Chlorocebus sabaeus CTDP1 (RNA polymerase II subunit A C-terminal domain phosphatase) [A0A0D9S074]

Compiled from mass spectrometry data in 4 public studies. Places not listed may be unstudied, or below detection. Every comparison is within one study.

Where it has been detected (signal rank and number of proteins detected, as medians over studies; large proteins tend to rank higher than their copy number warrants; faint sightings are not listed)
* Vero E6 cells	#1900 of 5100 (2 studies, 1800 to 2000)
* Vero E6 cells (Chlorocebus sabaeus with Severe acute respiratory syndrome coronavirus 2)	#1800 of 4400 (3 studies, 600 to 2900)
* COS-7 cells	#2900 of 7900 (1 study)